**Pseudomonas aeruginosa PA0502 – Probable biotin biosynthesis protein bioH [Q9I616]**

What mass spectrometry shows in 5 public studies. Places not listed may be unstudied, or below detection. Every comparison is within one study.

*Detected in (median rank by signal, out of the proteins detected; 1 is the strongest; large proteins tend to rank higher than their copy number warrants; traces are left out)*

cultured cells — rank 1600 of 3800 (4 studies, 1200 to 2100)

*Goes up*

Pseudomonas aeruginosa cultured in LB medium to early stationary phase | oxaborole-resistant mutant 11 vs wild type | 2.8× (n=4)

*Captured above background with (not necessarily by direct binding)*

streptavidin enrichments of D3 probe-labelled proteins from Pseudomonas aeruginosa PAO1 cells | 50 µM D3 probe enrichment vs DMSO | 2.5× (n=4)
streptavidin enrichments of D3 probe-labelled proteins from Pseudomonas aeruginosa PAO1 cells | 100 µM D3 probe enrichment vs DMSO | 4.7× (n=4)